# valS (Valine--tRNA ligase), Clostridioides difficile [Q180A1]

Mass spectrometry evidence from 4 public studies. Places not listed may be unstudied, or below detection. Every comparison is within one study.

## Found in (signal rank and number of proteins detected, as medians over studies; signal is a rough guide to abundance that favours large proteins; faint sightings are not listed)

spores | no. 42 of 1100 (1 study)
cultured cells (Clostridioides difficile with Agathobacter rectalis) | no. 220 of 1700 (1 study)
cultured cells | no. 250 of 1600 (3 studies, 230 to 290)